**Plpbp, Pyridoxal phosphate homeostasis protein, Mus musculus [Q9Z2Y8] (entries 1 to 200 of 400)**

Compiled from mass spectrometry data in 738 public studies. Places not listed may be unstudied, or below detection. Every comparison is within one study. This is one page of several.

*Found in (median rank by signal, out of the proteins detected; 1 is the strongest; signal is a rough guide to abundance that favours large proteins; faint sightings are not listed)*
- intestinal crypts	#420 of 4100 (1 study)
- splenic red pulp macrophages	#550 of 6400 (1 study)
- rectus femoris muscle	#390 of 2700 (1 study)
- pancreatic islets	#600 of 5700 (6 studies, 550 to 1000)
- left ventricle	#550 of 4700 (6 studies, 390 to 950)
- right ventricle	#570 of 4800 (4 studies, 390 to 590)
- soleus muscle	#500 of 3500 (8 studies, middle half 470 to 730)
- primary hepatocytes	#640 of 4900 (2 studies, 500 to 770)
- kidney tubules	#740 of 6100 (2 studies, 710 to 760)
- renal proximal tubule cells	#430 of 2000 (1 study)
- right atrium	#740 of 5500 (2 studies, 630 to 850)
- kidney	#690 of 4600 (25 studies, middle half 620 to 760)
- visceral adipose tissue	#820 of 6300 (2 studies, 300 to 1300)
- heart	#640 of 3600 (31 studies, middle half 580 to 790)
- IMG microglial cells	#940 of 7700 (2 studies, 910 to 960)
- adipose tissue	#880 of 6500 (1 study)
- Hoxb8-derived macrophages	#720 of 4300 (1 study)
- left atrium	#820 of 5300 (2 studies, 600 to 1000)
- gastrocnemius muscle	#630 of 3100 (6 studies, 260 to 970)
- CT26 cells	#530 of 2100 (1 study)
- cardiomyocytes	#490 of 1800 (3 studies, 470 to 640)
- subcutaneous adipose tissue	#920 of 6200 (2 studies, 450 to 1400)
- C2C12 cells	#910 of 6100 (2 studies, 780 to 1000)
- heart infarct border zone	#630 of 2900 (1 study)
- tibialis anterior muscle	#530 of 2000 (3 studies, 280 to 680)
- peripheral nerve	#660 of 2900 (1 study)
- muscle	#720 of 3500 (2 studies, 670 to 770)
- mast cells	#990 of 6600 (1 study)
- hepatocytes	#890 of 5300 (4 studies, 450 to 1700)
- astrocytes	#1000 of 6800 (2 studies, 740 to 1300)
- BMA3.1A7 cells	#940 of 5500 (1 study)
- brown adipose tissue	#840 of 4300 (11 studies, middle half 700 to 910)
- Paneth cells (Mus musculus with Salmonella enterica)	#860 of 4600 (1 study)
- liver	#860 of 4500 (91 studies, middle half 660 to 1100)
- thalamus	#1200 of 8800 (1 study)
- extensor digitorum longus muscle	#750 of 3400 (2 studies, 510 to 990)
- type II pneumocytes	#520 of 1600 (1 study)
- small intestine	#1000 of 6000 (2 studies, 900 to 1100)
- spleen	#1100 of 6600 (11 studies, middle half 1000 to 1100)
- heart left ventricle	#660 of 2500 (6 studies, 260 to 1400)
- skeletal muscle	#750 of 3300 (15 studies, middle half 670 to 860)
- pluripotent stem cells	#1100 of 7000 (1 study)
- gonadal adipose tissue	#1100 of 6400 (1 study)
- Paneth cells	#900 of 4600 (1 study)
- quadriceps muscle	#740 of 3100 (3 studies, 670 to 890)
- cultured microglia	#1100 of 7000 (1 study)
- Ba/F3 cells	#950 of 4900 (3 studies, 920 to 1600)
- glomeruli	#1300 of 9700 (1 study)
- Hepa 1-6 cells	#1200 of 7800 (1 study)
- kidney glomerulus	#1300 of 8800 (1 study)
- peritoneal macrophages	#1100 of 6800 (1 study)
- pancreas	#1100 of 7000 (3 studies, 670 to 1100)
- gastric epithelial cells	#920 of 4400 (1 study)
- diaphragm	#1100 of 6100 (1 study)
- spinal cord	#820 of 3300 (5 studies, 610 to 1400)
- RAW264.7 cells	#1000 of 4900 (5 studies, 490 to 1400)
- stomach	#1300 of 7700 (3 studies, 1200 to 1700)
- subcutaneous white adipose tissue	#1200 of 6100 (3 studies, 1100 to 1400)
- preosteoclasts	#1100 of 5600 (1 study)
- corpus callosum	#1100 of 5100 (2 studies, 1000 to 1200)
- spinal cord neural stem cells	#1100 of 5400 (1 study)
- circle of Willis	#970 of 4000 (1 study)
- intestine	#1200 of 6000 (4 studies, 650 to 1500)
- cortex	#990 of 4200 (3 studies, 880 to 1300)
- MutuDC cells	#1200 of 6400 (1 study)
- ventral tegmental area	#880 of 3200 (1 study)
- B16 cells	#1200 of 5600 (1 study)
- small cell lung cancer cells	#1200 of 5700 (1 study)
- hypothalamus	#980 of 3900 (9 studies, middle half 770 to 1200)
- lung adenocarcinoma cells	#1200 of 5500 (1 study)
- frontal cortex	#1200 of 5400 (2 studies, 930 to 1400)
- large intestine	#1300 of 7300 (1 study)
- J774A.1 cells	#1200 of 5900 (1 study)
- dentate gyrus	#980 of 3800 (2 studies, 620 to 1300)
- T cells	#1200 of 6100 (3 studies, 1100 to 2100)
- thoracic aorta	#1400 of 7900 (1 study)
- epididymal white adipose tissue	#1100 of 4800 (5 studies, 850 to 1300)
- neuroblastoma tumor	#1500 of 8200 (2 studies, 1100 to 1900)
- macrophages	#1200 of 5500 (2 studies, 970 to 1500)
- LM3 cells	#1300 of 5800 (1 study)
- B cells	#1300 of 6000 (3 studies, 1000 to 2800)
- sciatic nerve	#1200 of 5500 (6 studies, 720 to 2000)
- peritoneal mast cells	#1100 of 4700 (1 study)
- bone marrow-derived macrophages	#1000 of 3600 (11 studies, middle half 950 to 1500)
- LLC cells	#1200 of 5500 (1 study)
- leukemia stem cells	#1300 of 6100 (2 studies, 1100 to 1500)
- BV-2 cells	#1300 of 6100 (4 studies, 1000 to 2100)
- neural progenitor cells	#1200 of 4600 (2 studies, 1100 to 1200)
- liver sinusoidal endothelial cells	#1400 of 6500 (1 study)
- activated B cells	#1500 of 7800 (2 studies, 1300 to 1800)
- MIN6 cells	#1600 of 8300 (1 study)
- Neuro-2a cells	#1300 of 5200 (4 studies, 780 to 2400)
- bone marrow inflammatory monocytes	#1400 of 6700 (1 study)
- nucleus accumbens	#1100 of 3600 (2 studies, 860 to 1300)
- glomerulus	#1100 of 4200 (5 studies, 810 to 3500)
- immortalized bone marrow-derived macrophages	#1200 of 4400 (5 studies, 690 to 1500)
- forebrain	#1200 of 4700 (2 studies, 880 to 1600)
- bEnd.3 cells	#1300 of 5300 (2 studies, 1200 to 1500)
- gonadal white adipocytes	#1600 of 7600 (1 study)
- forearm bone	#1400 of 6400 (1 study)
- brain	#1300 of 5200 (38 studies, middle half 1000 to 1600)
- thymus	#1600 of 7800 (3 studies, 1500 to 1800)
- cortico-hippocampal neurons	#1100 of 3800 (1 study)
- marginal zone B cells	#1300 of 4900 (1 study)
- kidney cortex	#760 of 1700 (2 studies, 450 to 1100)
- splenic marginal zone B cells	#1300 of 4900 (1 study)
- hippocampus	#1200 of 4200 (43 studies, middle half 1000 to 1500)
- microglia	#1400 of 6000 (9 studies, middle half 1300 to 1900)
- hippocampal graft (Homo sapiens with Mus musculus)	#1600 of 7600 (1 study)
- ovary	#1500 of 6900 (2 studies, 1500 to 1600)
- calvarial osteoblasts	#1300 of 4800 (1 study)
- cultured hippocampal neurons	#1200 of 4400 (1 study)
- round spermatids	#1500 of 6100 (2 studies, 1300 to 1700)
- aorta	#1200 of 4000 (4 studies, 950 to 1600)
- striatum	#1400 of 5400 (8 studies, middle half 1100 to 1700)
- reprogrammed hepatocytes	#1200 of 3800 (1 study)
- femur	#1500 of 6200 (1 study)
- C2C12 myotubes	#1100 of 3700 (4 studies, 740 to 1500)
- pancreatic cancer cells	#1600 of 7100 (1 study)
- natural killer cells	#1300 of 4600 (1 study)
- alveolar macrophages	#1200 of 4000 (1 study)
- skin fibroblasts	#1400 of 5400 (1 study)
- cortical thymic epithelial cells	#1000 of 2900 (1 study)
- jejunum	#1600 of 6700 (2 studies, 1300 to 1900)
- lung tumor	#1400 of 5500 (1 study)
- MPC3 cells	#970 of 2500 (1 study)
- small intestine epithelium	#1300 of 4200 (2 studies, 970 to 1600)
- pericytes	#1400 of 5000 (1 study)
- sublingual gland	#1200 of 3900 (1 study)
- spleen B cells	#1500 of 5900 (2 studies)
- submandibular gland	#1200 of 3900 (1 study)
- blood plasma	#960 of 2400 (1 study)
- brain endothelial cells	#1300 of 4300 (5 studies, 780 to 1900)
- mammary tumor cells	#1000 of 2800 (2 studies, 920 to 1100)
- muscle-tendon junction	#1100 of 3400 (1 study)
- cerebral cortex	#1400 of 4800 (14 studies, middle half 1100 to 1600)
- bone marrow	#1700 of 7600 (2 studies, 1700 to 1800)
- hematopoietic progenitor cells	#1600 of 6600 (1 study)
- hippocampal CA pyramidal cell layer	#1200 of 3800 (1 study)
- olfactory bulb	#1200 of 3600 (3 studies, 800 to 1500)
- brainstem	#1400 of 5000 (2 studies, 1300 to 1500)
- hepatoma cells	#1900 of 8600 (1 study)
- pelvis	#1600 of 6100 (1 study)
- skeletal muscle fibers	#860 of 1800 (1 study)
- lung	#1500 of 5700 (18 studies, middle half 1200 to 1700)
- tendon	#1200 of 3600 (1 study)
- spleen T cells	#1200 of 3300 (1 study)
- aortic root	#1000 of 2400 (1 study)
- pancreatic cancer organoids	#1400 of 5100 (1 study)
- prefrontal cortex	#1500 of 5600 (4 studies, 1400 to 1700)
- cortical cultures	#1300 of 4200 (1 study)
- CD8+ T cells	#1700 of 6500 (14 studies, middle half 1500 to 2200)
- γδT17 cells	#1600 of 6100 (1 study)
- paw skin	#1700 of 6900 (2 studies, 1600 to 1800)
- dorsal root ganglion	#1900 of 7900 (3 studies, 1400 to 1900)
- primary neurons	#2000 of 9200 (1 study)
- cortical cultures (Mus musculus with Human alphaherpesvirus 1)	#1400 of 4100 (1 study)
- bone marrow-derived dendritic cells	#1100 of 2900 (2 studies, 1000 to 1200)
- middle cerebral artery	#700 of 1100 (1 study)
- AML cells	#1600 of 5600 (1 study)
- monocytic MDSCs	#920 of 1900 (1 study)
- colon	#1300 of 3700 (10 studies, middle half 920 to 1500)
- TtT/GF cells	#950 of 2000 (1 study)
- peritoneal exudate cells	#1500 of 4700 (1 study)
- cerebellum	#1500 of 4500 (10 studies, middle half 1200 to 1600)
- embryonic stem cells	#1500 of 5000 (23 studies, middle half 1300 to 1900)
- CLU177 cells	#1400 of 4100 (1 study)
- immortalized macrophages	#1300 of 3400 (2 studies, 890 to 1700)
- hepatocellular carcinoma tumor	#730 of 1100 (1 study)
- urine	#990 of 2000 (1 study)
- medial prefrontal cortex	#1100 of 2400 (1 study)
- embryonic fibroblasts	#1600 of 5300 (24 studies, middle half 1300 to 2000)
- MEF cells	#1600 of 5100 (1 study)
- bone marrow-derived dendritic cells (Mus musculus with Murine coronavirus)	#1100 of 2600 (1 study)
- bone marrow-derived macrophages (Mus musculus with Mycobacterium avium)	#1000 of 2100 (1 study)
- muscle stem cells	#1700 of 5900 (2 studies, 1100 to 2300)
- CD4+ T cells	#1900 of 7100 (7 studies, 1700 to 2100)
- C2C12 myoblasts	#930 of 1700 (1 study)
- suprachiasmatic nucleus	#870 of 1500 (1 study)
- hippocampal neurons	#1900 of 7300 (2 studies, 1200 to 2700)
- midbrain	#1600 of 5100 (1 study)
- dentate gyrus granule cell layer	#1400 of 3700 (1 study)
- podocytes	#1700 of 5500 (2 studies)
- induced regulatory T cells	#1400 of 3800 (1 study)
- motor cortex	#1000 of 2100 (1 study)
- distal colon	#1800 of 6000 (1 study)
- triceps brachii muscle	#1000 of 2000 (1 study)
- lymph node T cells	#1900 of 7000 (1 study)
- testis	#1800 of 5900 (7 studies, 1400 to 2300)
- CGR8 cells	#1800 of 6000 (1 study)
- bone marrow pro/pre-B cells	#1500 of 4200 (1 study)
- dorsal root ganglion macrophages	#1000 of 1900 (1 study)
- colon epithelium (Mus musculus with Citrobacter rodentium)	#1900 of 6300 (1 study)
- NCU10K cells	#1400 of 3600 (1 study)
- spermatocytes	#2000 of 7000 (1 study)
- lens fiber cells	#1100 of 2300 (1 study)
- proximal colon	#1800 of 5900 (1 study)
- Hoxb8 progenitor cells	#1700 of 4800 (1 study)
- neural retina	#1900 of 6200 (2 studies, 1700 to 2100)
- lineage-negative bone marrow cells	#1500 of 4000 (1 study)